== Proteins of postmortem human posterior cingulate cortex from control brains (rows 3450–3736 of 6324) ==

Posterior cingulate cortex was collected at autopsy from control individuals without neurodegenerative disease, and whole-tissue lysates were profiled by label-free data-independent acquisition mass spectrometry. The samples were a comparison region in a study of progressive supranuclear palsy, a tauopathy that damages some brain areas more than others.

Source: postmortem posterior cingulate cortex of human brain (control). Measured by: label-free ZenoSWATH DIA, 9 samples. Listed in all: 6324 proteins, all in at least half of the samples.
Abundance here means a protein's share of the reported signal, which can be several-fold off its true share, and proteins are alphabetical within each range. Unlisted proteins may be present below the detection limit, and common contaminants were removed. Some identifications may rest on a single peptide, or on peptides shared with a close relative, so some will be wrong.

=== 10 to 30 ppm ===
AAMDC (Mth938 domain-containing protein); ABCA2 (ATP-binding cassette sub-family A member 2); ABCF3 (ATP-binding cassette sub-family F member 3); AKAP10 (A-kinase anchor protein 10, mitochondrial); AKT1 (RAC-alpha serine/threonine-protein kinase); AMDHD2 (N-acetylglucosamine-6-phosphate deacetylase); AMH (Muellerian-inhibiting factor); ANK1 (Ankyrin-1); ANKH (Mineralization regulator ANKH); ANKRD28 (Serine/threonine-protein phosphatase 6 regulatory ankyrin repeat subunit A); ANP32B (Acidic leucine-rich nuclear phosphoprotein 32 family member B); APC (Adenomatous polyposis coli protein); APOB (Apolipoprotein B-100); ARFGEF1 (Brefeldin A-inhibited guanine nucleotide-exchange protein 1); ARIH1 (E3 ubiquitin-protein ligase ARIH1); ARL2BP (ADP-ribosylation factor-like protein 2-binding protein); ARMT1 (Damage-control phosphatase ARMT1); ARPC1B (Actin-related protein 2/3 complex subunit 1B); ARRB2 (Beta-arrestin-2); ATG16L1 (Autophagy-related protein 16-1); ATG5 (Autophagy protein 5); ATG9A (Autophagy-related protein 9A); ATRN (Attractin); B3GLCT (Beta-1,3-glucosyltransferase); BAX (Apoptosis regulator BAX); BLTP3B (Bridge-like lipid transfer protein family member 3B); BPIFB1 (BPI fold-containing family B member 1); BPNT2 (Golgi-resident adenosine 3',5'-bisphosphate 3'-phosphatase).
BRCC3 (Lys-63-specific deubiquitinase BRCC36); BTN2A1 (Butyrophilin subfamily 2 member A1); C9orf72 (Guanine nucleotide exchange factor C9orf72); CAD (Multifunctional protein CAD); CASTOR2 (Cytosolic arginine sensor for mTORC1 subunit 2); CBX4 (E3 SUMO-protein ligase CBX4); CC2D1B (Coiled-coil and C2 domain-containing protein 1B); CCDC93 (Coiled-coil domain-containing protein 93); CDH4 (Cadherin-4); CDK14 (Cyclin-dependent kinase 14); CEP41 (Centrosomal protein of 41 kDa); CERS6 (Ceramide synthase 6); CHMP2B (Charged multivesicular body protein 2b); CHMP4B (Charged multivesicular body protein 4b); CHMP7 (Charged multivesicular body protein 7); CHRM1 (Muscarinic acetylcholine receptor M1); CIAO1 (Probable cytosolic iron-sulfur protein assembly protein CIAO1); CLIP3 (CAP-Gly domain-containing linker protein 3); CLMN (Calmin); CLYBL (Citramalyl-CoA lyase, mitochondrial); CNNM2 (Metal transporter CNNM2); CNTNAP4 (Contactin-associated protein-like 4); COL21A1 (Collagen alpha-1(XXI) chain); COL5A2 (Collagen alpha-2(V) chain); COQ10A (Coenzyme Q-binding protein COQ10 homolog A, mitochondrial); CPOX (Oxygen-dependent coproporphyrinogen-III oxidase, mitochondrial); CPQ (Carboxypeptidase Q); CRP (C-reactive protein).
CSNK1G2 (Casein kinase I isoform gamma-2); CTBP2 (C-terminal-binding protein 2); CTNNA3 (Catenin alpha-3); DAB2IP (Disabled homolog 2-interacting protein); DAGLB (Diacylglycerol lipase-beta); DAP3 (Small ribosomal subunit protein mS29); DDRGK1 (DDRGK domain-containing protein 1); DDX23 (Probable ATP-dependent RNA helicase DDX23); DECR2 (Peroxisomal 2,4-dienoyl-CoA reductase [(3E)-enoyl-CoA-producing]); DENND1A (DENN domain-containing protein 1A); DIS3L2 (DIS3-like exonuclease 2); DMXL1 (DmX-like protein 1); DNAJC10 (DnaJ homolog subfamily C member 10); DNAJC3 (DnaJ homolog subfamily C member 3); DOCK1 (Dedicator of cytokinesis protein 1); DPY19L1 (Protein C-mannosyl-transferase DPY19L1); DSP (Desmoplakin); EBP (3-beta-hydroxysteroid-Delta(8),Delta(7)-isomerase); EGLN1 (Egl nine homolog 1); EIF2B4 (Translation initiation factor eIF2B subunit delta); EIF5B (Eukaryotic translation initiation factor 5B); EMC2 (ER membrane protein complex subunit 2); FABP6 (Gastrotropin); FAM120C (Constitutive coactivator of PPAR-gamma-like protein 2); FAM136A (Protein FAM136A); FAT3 (Protocadherin Fat 3); FBXL15 (F-box/LRR-repeat protein 15); FBXL18 (F-box/LRR-repeat protein 18).
FBXL20 (F-box/LRR-repeat protein 20); FCSK (L-fucose kinase); FLT1 (Vascular endothelial growth factor receptor 1); FOLH1 (Glutamate carboxypeptidase 2); FXN (Frataxin, mitochondrial); GABRA2 (Gamma-aminobutyric acid receptor subunit alpha-2); GAMT (Guanidinoacetate N-methyltransferase); GBF1 (Golgi-specific brefeldin A-resistance guanine nucleotide exchange factor 1); GMPPA (Mannose-1-phosphate guanylyltransferase regulatory subunit alpha); GNS (N-acetylglucosamine-6-sulfatase); GOPC (Golgi-associated PDZ and coiled-coil motif-containing protein); GORASP2 (Golgi reassembly-stacking protein 2); GPC4 (Glypican-4); GPT2 (Alanine aminotransferase 2); GRIP1 (Glutamate receptor-interacting protein 1); GTPBP1 (GTP-binding protein 1); H1-10 (Histone H1.10); H6PD (GDH/6PGL endoplasmic bifunctional protein); HARS2 (Histidine--tRNA ligase, mitochondrial); HECTD1 (E3 ubiquitin-protein ligase HECTD1); HHATL (Protein-cysteine N-palmitoyltransferase HHAT-like protein); HINT2 (Adenosine 5'-monophosphoramidase HINT2); HTRA1 (Serine protease HTRA1); HYI (Putative hydroxypyruvate isomerase); ICAM1 (Intercellular adhesion molecule 1); IFT27 (Intraflagellar transport protein 27 homolog); IGHV1-18/IGHV1-2 (Immunoglobulin heavy variable 1-18); IGHV3-35 (Probable non-functional immunoglobulin heavy variable 3-35).
IGHV3-7 (Immunoglobulin heavy variable 3-7); IMPACT (Protein IMPACT); ITGA7 (Integrin alpha-7); ITPKB (Inositol-trisphosphate 3-kinase B); KCNA1 (Potassium voltage-gated channel subfamily A member 1); KCNJ4 (Inward rectifier potassium channel 4); LMTK3 (Serine/threonine-protein kinase LMTK3); LRP1B (Low-density lipoprotein receptor-related protein 1B); LYN (Tyrosine-protein kinase Lyn); MAST3 (Microtubule-associated serine/threonine-protein kinase 3); MEST (Mesoderm-specific transcript homolog protein); MFAP2 (Microfibrillar-associated protein 2); MGRN1 (E3 ubiquitin-protein ligase MGRN1); MIEF1 (Mitochondrial dynamics protein MIEF1); MIPEP (Mitochondrial intermediate peptidase); MOCS2 (Molybdopterin synthase catalytic subunit); MOXD1 (DBH-like monooxygenase protein 1); MRPL13 (Large ribosomal subunit protein uL13m); MRPL17 (Large ribosomal subunit protein bL17m); MRPL24 (Large ribosomal subunit protein uL24m); MRPL37 (Large ribosomal subunit protein mL37); MRPL4 (Large ribosomal subunit protein uL4m); MRPS25 (Small ribosomal subunit protein mS25); MRPS9 (Small ribosomal subunit protein uS9m); MSMO1 (Methylsterol monooxygenase 1); MTMR6 (Phosphatidylinositol-3,5-bisphosphate 3-phosphatase MTMR6); MTURN (Maturin); MX1 (Interferon-induced GTP-binding protein Mx1).
MYO1E (Unconventional myosin-Ie); MYOF (Myoferlin); NCBP1 (Nuclear cap-binding protein subunit 1); NDUFAF5 (Arginine-hydroxylase NDUFAF5, mitochondrial); NDUFB7 (NADH dehydrogenase [ubiquinone] 1 beta subcomplex subunit 7); NEK9 (Serine/threonine-protein kinase Nek9); NFIX (Nuclear factor 1 X-type); NINJ2 (Ninjurin-2); NLGN4X (Neuroligin-4, X-linked); NPTX2 (Neuronal pentraxin-2); NRDC (Nardilysin); NSMF (NMDA receptor synaptonuclear signaling and neuronal migration factor); NTNG2 (Netrin-G2); NUAK1 (NUAK family SNF1-like kinase 1); NUP205 (Nuclear pore complex protein Nup205); NUP93 (Nuclear pore complex protein Nup93); OGFR (Opioid growth factor receptor); OGFRL1 (Opioid growth factor receptor-like protein 1); ORM1 (Alpha-1-acid glycoprotein 1); OSBPL10 (Oxysterol-binding protein-related protein 10); OSBPL2 (Oxysterol-binding protein-related protein 2); OTUD7B (OTU domain-containing protein 7B); PALLD (Palladin); PALS1 (Protein PALS1); PCDHGC3 (Protocadherin gamma-C3); PCNT (Pericentrin); PDP1 ([Pyruvate dehydrogenase [acetyl-transferring]]-phosphatase 1, mitochondrial); PDPR (Pyruvate dehydrogenase phosphatase regulatory subunit, mitochondrial).
PGGT1B (Geranylgeranyl transferase type-1 subunit beta); PHKA1 (Phosphorylase b kinase regulatory subunit alpha, skeletal muscle isoform); PITPNM2 (Membrane-associated phosphatidylinositol transfer protein 2); PLP2 (Proteolipid protein 2); PLPP1 (Phospholipid phosphatase 1); PML (Protein PML); PNCK (Calcium/calmodulin-dependent protein kinase type 1B); PPP1R12B (Protein phosphatase 1 regulatory subunit 12B); PPP1R3F (Protein phosphatase 1 regulatory subunit 3F); PPP2R2C (Serine/threonine-protein phosphatase 2A 55 kDa regulatory subunit B gamma isoform); PPTC7 (Protein phosphatase PTC7 homolog); PRC1 (Protein regulator of cytokinesis 1); PREX1 (Phosphatidylinositol 3,4,5-trisphosphate-dependent Rac exchanger 1 protein); PRKAB2 (5'-AMP-activated protein kinase subunit beta-2); PRPF31 (U4/U6 small nuclear ribonucleoprotein Prp31); PRR36 (Proline-rich protein 36); PSMD10 (26S proteasome non-ATPase regulatory subunit 10); PTPRT (Receptor-type tyrosine-protein phosphatase T); PYCR2 (Pyrroline-5-carboxylate reductase 2); PYCR3 (Pyrroline-5-carboxylate reductase 3); RABAC1 (Prenylated Rab acceptor protein 1); RANBP2 (E3 SUMO-protein ligase RanBP2); RANBP6 (Ran-binding protein 6); RAP2C (Ras-related protein Rap-2c); RASA2 (Ras GTPase-activating protein 2); RASGRF1 (Ras-specific guanine nucleotide-releasing factor 1); RBM12 (RNA-binding protein 12); RBM4 (RNA-binding protein 4).
REEP6 (Receptor expression-enhancing protein 6); RETREG3 (Reticulophagy regulator 3); RHBDD2 (Rhomboid domain-containing protein 2); RMDN1 (Regulator of microtubule dynamics protein 1); RNF141 (RING finger protein 141); RNMT (mRNA cap guanine-N(7) methyltransferase); RPL34 (Large ribosomal subunit protein eL34); RPS6KA5 (Ribosomal protein S6 kinase alpha-5); RRM2B (Ribonucleoside-diphosphate reductase subunit M2 B); RTKN (Rhotekin); RUFY1 (RUN and FYVE domain-containing protein 1); RUFY2 (RUN and FYVE domain-containing protein 2); S100A9 (Protein S100-A9); SCLY (Selenocysteine lyase); SEC16A (Protein transport protein Sec16A); SEC61B (Protein transport protein Sec61 subunit beta); SERPINB7 (Serpin B7); SERPINC1 (Antithrombin-III); SETD7 (Histone-lysine N-methyltransferase SETD7); SF3A3 (Splicing factor 3A subunit 3); SFT2D2 (Vesicle transport protein SFT2B); SH3PXD2A (SH3 and PX domain-containing protein 2A); SIRT3 (NAD-dependent protein deacetylase sirtuin-3, mitochondrial); SLC20A2 (Sodium-dependent phosphate transporter 2); SLC25A36 (Solute carrier family 25 member 36); SLC29A1 (Equilibrative nucleoside transporter 1); SLC39A6 (Zinc transporter ZIP6); SLC7A10 (Asc-type amino acid transporter 1).
SLC7A11 (Cystine/glutamate transporter); SLC7A8 (Large neutral amino acids transporter small subunit 2); SMC1A (Structural maintenance of chromosomes protein 1A); SMPD3 (Sphingomyelin phosphodiesterase 3); SNRPF (Small nuclear ribonucleoprotein F); SPAST (Spastin); SPATA2 (Spermatogenesis-associated protein 2); SPECC1 (Cytospin-B); SPG21 (Maspardin); SPRYD7 (SPRY domain-containing protein 7); SQSTM1 (Sequestosome-1); SRP72 (Signal recognition particle subunit SRP72); SRRM2 (Serine/arginine repetitive matrix protein 2); SRSF10 (Serine/arginine-rich splicing factor 10); SRSF3 (Serine/arginine-rich splicing factor 3); STBD1 (Starch-binding domain-containing protein 1); STRN4 (Striatin-4); STX5 (Syntaxin-5); STX8 (Syntaxin-8); SUPV3L1 (ATP-dependent RNA helicase SUPV3L1, mitochondrial); SWAP70 (Switch-associated protein 70); SYT17 (Synaptotagmin-17); TARS3 (Threonine--tRNA ligase 2, cytoplasmic); TAX1BP1 (Tax1-binding protein 1); TBC1D4 (TBC1 domain family member 4); TECPR2 (Tectonin beta-propeller repeat-containing protein 2); THOC3 (THO complex subunit 3); THTPA (Thiamine-triphosphatase).
TMEM121B (Transmembrane protein 121B); TMEM132B (Transmembrane protein 132B); TMEM178B (Transmembrane protein 178B); TMEM214 (Transmembrane protein 214); TMEM230 (Transmembrane protein 230); TMEM70 (Transmembrane protein 70, mitochondrial); TP53BP1 (TP53-binding protein 1); TP53I11 (Tumor protein p53-inducible protein 11); TRAPPC11 (Trafficking protein particle complex subunit 11); TSPO (Translocator protein); TTPAL (Alpha-tocopherol transfer protein-like); TUBGCP2 (Gamma-tubulin complex component 2); TUSC3 (Dolichyl-diphosphooligosaccharide--protein glycosyltransferase subunit TUSC3); UBE2H (Ubiquitin-conjugating enzyme E2 H); UBE3C (Ubiquitin-protein ligase E3C); UBXN4 (UBX domain-containing protein 4); ULK3 (Serine/threonine-protein kinase ULK3); USP10 (Ubiquitin carboxyl-terminal hydrolase 10); USP24 (Ubiquitin carboxyl-terminal hydrolase 24); USP31 (Ubiquitin carboxyl-terminal hydrolase 31); USP4 (Ubiquitin carboxyl-terminal hydrolase 4); VPS26C (Vacuolar protein sorting-associated protein 26C); VPS35L (VPS35 endosomal protein-sorting factor-like); VWA5A (von Willebrand factor A domain-containing protein 5A); WASF2 (Actin-binding protein WASF2); WDR20 (WD repeat-containing protein 20); WDR31 (WD repeat-containing protein 31); WDR54 (WD repeat-containing protein 54).
WDR91 (WD repeat-containing protein 91); WIPF3 (WAS/WASL-interacting protein family member 3); YIPF4 (Protein YIPF4); YTHDF3 (YTH domain-containing family protein 3); ZFR (Zinc finger RNA-binding protein); ZFYVE1 (Zinc finger FYVE domain-containing protein 1); ZZEF1 (Zinc finger ZZ-type and EF-hand domain-containing protein 1).